Protein content of wild-type Staphylococcus epidermidis RP62A cells in stationary phase (1 to 261 of 1568)

Wild-type Staphylococcus epidermidis RP62A, a biofilm-forming strain often used to study infections of indwelling medical devices, was grown to stationary phase. Whole-cell protein extracts were digested and measured by isobaric-tag (TMT) mass spectrometry. These cells are the reference strain for a study of AbfR, an oxidation-sensing transcriptional regulator that controls aggregation and biofilm formation.

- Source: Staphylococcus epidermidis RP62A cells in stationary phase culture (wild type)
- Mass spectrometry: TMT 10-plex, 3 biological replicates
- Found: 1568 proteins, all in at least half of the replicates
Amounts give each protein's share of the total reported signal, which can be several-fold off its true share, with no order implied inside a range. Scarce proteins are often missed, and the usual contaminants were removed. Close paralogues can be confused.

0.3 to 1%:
ahpF (Alkyl hydroperoxide reductase subunit F); ald (Alanine dehydrogenase); arcC (Carbamate kinase); asp23 (Alkaline shock protein 23); atl (Bifunctional autolysin); dnaK (Chaperone protein DnaK); eno (Enolase); fda (Fructose-bisphosphate aldolase class 1); floA (Flotillin-like protein FloA); frr (Ribosome-recycling factor); fusA (Elongation factor G); gapA1 (Glyceraldehyde-3-phosphate dehydrogenase 1); gatB (Aspartyl/glutamyl-tRNA(Asn/Gln) amidotransferase subunit B); glyQS (Glycine--tRNA ligase); groEL (Chaperonin GroEL).
guaB (Inosine-5'-monophosphate dehydrogenase); icd (Isocitrate dehydrogenase [NADP]); katA (Catalase); lysS (Lysine--tRNA ligase); mqo3 (Probable malate:quinone oxidoreductase 3); mqo4 (Probable malate:quinone oxidoreductase 4); pdhA (Pyruvate dehydrogenase E1 component subunit alpha); pdhC (Dihydrolipoyllysine-residue acetyltransferase component of pyruvate dehydrogenase complex); pdhD (Dihydrolipoyl dehydrogenase); pepF (Oligopeptidase F); pflB (Formate acetyltransferase); pgk (Phosphoglycerate kinase); ppdK (Pyruvate, phosphate dikinase); pyk (Pyruvate kinase); qoxA (Probable quinol oxidase subunit 2).
rplA (Large ribosomal subunit protein uL1); rplL (Large ribosomal subunit protein bL12); rplR (Large ribosomal subunit protein uL18); rplW (Large ribosomal subunit protein uL23); rpoA (DNA-directed RNA polymerase subunit alpha); rpoB (DNA-directed RNA polymerase subunit beta); rpoC (DNA-directed RNA polymerase subunit beta'); rpsB (Small ribosomal subunit protein uS2); rpsC (Small ribosomal subunit protein uS3); rpsE (Small ribosomal subunit protein uS5); rpsL (Small ribosomal subunit protein uS12); SERP0480 (Organic hydroperoxide resistance protein-like 1); SERP0494 (UPF0337 protein SERP0494); SERP0663 (67 kDa Myosin-crossreactive antigen); SERP0693 (UPF0637 protein SERP0693).
SERP0731 (succinate dehydrogenase); SERP1299 (UPF0478 protein SERP1299); SERP1729 (Putative aldehyde dehydrogenase SERP1729); SERP1748 (Dps family protein); SERP2321 (Immunodominant staphylococcal antigen B); SERP2324 (Dihydrolipoamide acetyltransferase component of pyruvate dehydrogenase complex); SERP2326 (Acetoin dehydrogenase, E1 component, alpha subunit); SERP2327 (Dihydrolipoyl dehydrogenase); SERP2381 (Urocanate reductase); serS (Serine--tRNA ligase); sitC (ABC transporter, substrate-binding protein); sle1 (N-acetylmuramoyl-L-alanine amidase sle1); tpiA (Triosephosphate isomerase); tsf (Elongation factor Ts); tuf (Elongation factor Tu).

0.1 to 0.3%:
aap (Accumulation associated protein); ackA (Acetate kinase); acnA (Aconitate hydratase A); acpP (Acyl carrier protein); addA (ATP-dependent helicase/nuclease subunit A); adh (Alcohol dehydrogenase); adk (Adenylate kinase); agrA (Accessory gene regulator protein A); ahpC (Alkyl hydroperoxide reductase C); alaS (Alanine--tRNA ligase); aldA (Putative aldehyde dehydrogenase AldA); arcB-2 (Ornithine carbamoyltransferase); argS (Arginine--tRNA ligase); aspS (Aspartate--tRNA ligase); atpA (ATP synthase subunit alpha); atpD (ATP synthase subunit beta); atpG (ATP synthase gamma chain); betA (Oxygen-dependent choline dehydrogenase); betB (Betaine-aldehyde dehydrogenase); budB (Acetolactate synthase, catabolic); butA (Diacetyl reductase [(S)-acetoin forming]); carB (Carbamoyl phosphate synthase large chain); ccpA (Catabolite control protein A).
chdC (Coproheme decarboxylase); clpC (ATP-dependent Clp protease ATP-binding subunit ClpC); clpP (ATP-dependent Clp protease proteolytic subunit); clpX (ATP-dependent Clp protease ATP-binding subunit ClpX); codY (Global transcriptional regulator CodY); copZ (Copper chaperone CopZ); crr (PTS system glucose-specific EIIA component); cspA (Cold shock protein CspA); cysI (Sulfite reductase [NADPH] hemoprotein beta-component); cysJ (assimilatory sulfite reductase (NADPH)); cysK (Cysteine synthase); deoB (Phosphopentomutase); der (GTPase Der); dnaA (Chromosomal replication initiator protein DnaA); dnaN (Beta sliding clamp); ebpS (Probable elastin-binding protein EbpS); ecpA (Extracellular cysteine protease); ezrA (Septation ring formation regulator EzrA); fabG (3-oxoacyl-[acyl-carrier-protein] reductase FabG); fabI (Enoyl-[acyl-carrier-protein] reductase [NADPH]); fba (Fructose-bisphosphate aldolase); fbp (Fructose-1,6-bisphosphatase class 3); femA (Aminoacyltransferase FemA).
femB (Aminoacyltransferase FemB); femX (Lipid II:glycine glycyltransferase); ffh (Signal recognition particle protein); ftnA (Bacterial non-heme ferritin); ftsA (Cell division protein FtsA); ftsH (ATP-dependent zinc metalloprotease FtsH); ftsZ (Cell division protein FtsZ); fumC (Fumarate hydratase class II); gapA2 (Glyceraldehyde-3-phosphate dehydrogenase 2); gatA (Glutamyl-tRNA(Gln) amidotransferase subunit A); gcvPA (Probable glycine dehydrogenase (decarboxylating) subunit 1); glk (Glucokinase); glmM (Phosphoglucosamine mutase); glmS (Glutamine--fructose-6-phosphate aminotransferase [isomerizing]); glnA (Glutamine synthetase); glpD (Aerobic glycerol-3-phosphate dehydrogenase); gluD (Glutamate dehydrogenase); glyA (Serine hydroxymethyltransferase); gnd (6-phosphogluconate dehydrogenase, decarboxylating); gpmA (2,3-bisphosphoglycerate-dependent phosphoglycerate mutase); gpmI (2,3-bisphosphoglycerate-independent phosphoglycerate mutase); gpsA (Glycerol-3-phosphate dehydrogenase [NAD(P)+]); groES (Co-chaperonin GroES).
grpE (Protein GrpE); guaA (GMP synthase [glutamine-hydrolyzing]); gyrA (DNA gyrase subunit A); gyrB (DNA gyrase subunit B); hemC (Porphobilinogen deaminase); hpf (Ribosome hibernation promotion factor); hpt (Hypoxanthine-guanine phosphoribosyltransferase); hslU (ATP-dependent protease ATPase subunit HslU); ileS (Isoleucine--tRNA ligase); ilvE (Probable branched-chain-amino-acid aminotransferase); infB (Translation initiation factor IF-2); ldh (L-lactate dehydrogenase); leuS (Leucine--tRNA ligase); malA (Alpha-amylase); menB (1,4-dihydroxy-2-naphthoyl-CoA synthase); metG (Methionine--tRNA ligase); modA (Molybdenum ABC transporter, molybdenum-binding protein ModA); murB (UDP-N-acetylenolpyruvoylglucosamine reductase); nagD (Acid sugar phosphatase); narG (nitrate reductase (quinone)); nirB (Nitrite reductase [NAD(P)H], large subunit); nrdE (Ribonucleoside-diphosphate reductase); nrdF-1 (ribonucleoside-diphosphate reductase).
nusA (Transcription termination/antitermination protein NusA); odhB (Dihydrolipoyllysine-residue succinyltransferase component of 2-oxoglutarate dehydrogenase complex); pbp2 (Penicillin-binding protein 2); pdhB (Pyruvate dehydrogenase E1 component subunit beta); pdxK (Putative pyridoxine kinase); pdxS (Pyridoxal 5'-phosphate synthase subunit PdxS); pgi (Glucose-6-phosphate isomerase); pnp (Polyribonucleotide nucleotidyltransferase); polA (DNA polymerase I); ppaC (Probable manganese-dependent inorganic pyrophosphatase); prfA (Peptide chain release factor 1); prfB (Peptide chain release factor 2); prs (Ribose-phosphate pyrophosphokinase); prsA (Foldase protein PrsA); ptsG (PTS system glucose-specific EIICBA component); ptsI (Phosphoenolpyruvate-protein phosphotransferase); purB (Adenylosuccinate lyase); pyc (Pyruvate carboxylase); pyrC (Dihydroorotase); pyrG (CTP synthase); pyrH (Uridylate kinase); qoxB (Probable quinol oxidase subunit 1); recA (Protein RecA).
rny (Ribonuclease Y); rocA (1-pyrroline-5-carboxylate dehydrogenase); rplB (Large ribosomal subunit protein uL2); rplC (Large ribosomal subunit protein uL3); rplE (Large ribosomal subunit protein uL5); rplI (Large ribosomal subunit protein bL9); rplJ (Large ribosomal subunit protein uL10); rplN (Large ribosomal subunit protein uL14); rplS (Large ribosomal subunit protein bL19); rplT (Large ribosomal subunit protein bL20); rplU (Large ribosomal subunit protein bL21); rplV (Large ribosomal subunit protein uL22); rpmB (Large ribosomal subunit protein bL28); rpmE2 (Large ribosomal subunit protein bL31B); rpsA (Small ribosomal subunit protein bS1); rpsD (Small ribosomal subunit protein uS4); rpsF (Small ribosomal subunit protein bS6); rpsH (Small ribosomal subunit protein uS8); rpsM (Small ribosomal subunit protein uS13); rpsS (Small ribosomal subunit protein uS19); rsbV (Anti-sigma-B factor antagonist); sarA (Staphylococcal accessory regulator A); sat (Sulfate adenylyltransferase).
secA1 (Protein translocase subunit SecA 1); SERP0066 (UPF0355 protein SERP0066); SERP0216 (3-hexulose-6-phosphate synthase); SERP0244 (Oxidoreductase, aldo/keto reductase family); SERP0335 (Cytokinin riboside 5'-monophosphate phosphoribohydrolase); SERP0337 (Uncharacterized protein); SERP0367 (Lipoprotein, putative); SERP0491 (Lipoprotein); SERP0527 (Type II NADH:quinone oxidoreductase); SERP0556 (Uncharacterized protein SERP0556); SERP0665 (Uncharacterized protein); SERP0944 (ThiJ/PfpI family protein); SERP1014 (NAD(P)-binding domain-containing protein); SERP1241 (MutT/nudix family protein); SERP1269 (Universal stress protein family); SERP1273 (Putative universal stress protein SERP1273); SERP1292 (Serine protease HtrA-like); SERP1298 (Smooth muscle caldesmon); SERP1310 (Putative dipeptidase SERP1310); SERP1311 (YtxH domain-containing protein); SERP1350 (Oxidoreductase, aldo/keto reductase family); SERP1373 (HIT family protein); SERP1374 (YtxH domain-containing protein).
SERP1379 (YhaN AAA domain-containing protein); SERP1381 (UPF0342 protein SERP1381); SERP1390 (Glucosamine-6-phosphate isomerase family protein); SERP1450 (Nicotinate phosphoribosyltransferase); SERP1457 (Uncharacterized protein SERP1457); SERP1475 (ABC transporter, ATP-binding protein); SERP1481 (Aminotransferase, putative); SERP1777 (Iron compound ABC transporter, iron compound-binding protein); SERP1784 (Alkaline shock response membrane anchor protein AmaP); SERP1786 (Alcohol dehydrogenase, zinc-containing); SERP1882 (6-phosphogluconate dehydrogenase, decarboxylating); SERP1893 (Transcriptional regulator, putative); SERP1900 (PTS system MurNAc-GlcNAc-specific EIIBC component); SERP1962 (Alcohol dehydrogenase, zinc-containing); SERP2005 (Amino acid ABC transporter, amino acid-binding protein); SERP2013 (Uncharacterized protein); SERP2031 (Quaternary amine transport ATP-binding protein); SERP2032 (Sorbitol dehydrogenase, putative); SERP2054 (Glycosyl transferase, group 1 family protein); SERP2112 (Alcohol dehydrogenase, zinc-containing); SERP2115 (Pyruvate oxidase); SERP2325 (Pyruvate dehydrogenase E1 component subunit beta); SERP2344 (phosphoenolpyruvate--glycerone phosphotransferase).
SERP2353 (Membrane protein, putative); SERP2411 (Diacetyl reductase [(S)-acetoin forming]); sodA (Superoxide dismutase [Mn/Fe]); spoVG (Putative septation protein SpoVG); sucC (Succinate--CoA ligase [ADP-forming] subunit beta); tagF (Teichoic acid poly(glycerol phosphate) polymerase); tal (Transaldolase); thrS (Threonine--tRNA ligase); tig (Trigger factor); tkt (Transketolase); traP (Signal transduction protein TRAP); trxA (Thioredoxin); uvrA (UvrABC system protein A); uvrB (UvrABC system protein B); valS (Valine--tRNA ligase); vraS (Sensor protein VraS); zwf-2 (Glucose-6-phosphate 1-dehydrogenase).

Glycolytic enzymes (fructose-bisphosphate aldolase, GAPDH, phosphoglycerate kinase, enolase, pyruvate kinase) and pyruvate dehydrogenase subunits rank near the top, with pyruvate formate-lyase ranking higher still. RNA polymerase subunits, the chaperones DnaK and GroEL, and oxidative-defence proteins such as catalase and AhpF are also prominent. Values are each protein's share of the total measured protein signal, not absolute amounts.